Gallus gallus E2 ubiquitin-conjugating enzyme (UBE2J1) [A0A1L1RND8]

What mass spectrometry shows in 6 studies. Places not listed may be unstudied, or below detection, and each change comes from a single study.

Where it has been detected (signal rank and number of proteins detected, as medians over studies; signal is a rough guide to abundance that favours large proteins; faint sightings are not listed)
DT40 cells [rank 1900 of 5100 (2 studies, 1200 to 2600)]
liver [rank 2000 of 5300 (1 study)]
bursa of Fabricius (Gallus gallus with Reticuloendotheliosis virus) [rank 2600 of 5600 (1 study)]
brain [rank 2900 of 6300 (1 study)]

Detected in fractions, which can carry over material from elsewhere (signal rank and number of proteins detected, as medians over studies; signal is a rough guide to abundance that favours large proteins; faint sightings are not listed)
DT40 cells, chromatin [rank 1100 of 5700 (1 study)]

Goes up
day 15 vs day 1 of chondrogenic culture, in chondrogenic micromass cultures from chicken embryonic limb bud chondroprogenitor cells: 2.1× (n=3)